Title: MRPL16 39S ribosomal protein L16, mitochondrial, Gallus gallus

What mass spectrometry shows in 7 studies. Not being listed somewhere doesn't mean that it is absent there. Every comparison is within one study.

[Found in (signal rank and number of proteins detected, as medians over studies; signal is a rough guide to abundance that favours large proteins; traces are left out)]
* chondrogenic micromass culture | rank 1400 of 5900 (1 study)
* liver | rank 2000 of 5300 (1 study)
* brain | rank 3000 of 6300 (1 study)
* DT40 cells | rank 2800 of 5100 (2 studies, 2500 to 3100)
* midbrain | rank 3200 of 5800 (1 study)

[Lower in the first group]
* day 15 vs day 1 of chondrogenic culture — chondrogenic micromass cultures from chicken embryonic limb bud chondroprogenitor cells — 1.9× (n=3)

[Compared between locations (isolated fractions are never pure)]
* migrasomes (trypsin) vs cell body — Gallus gallus embryo cells — 1.8× higher (n=2)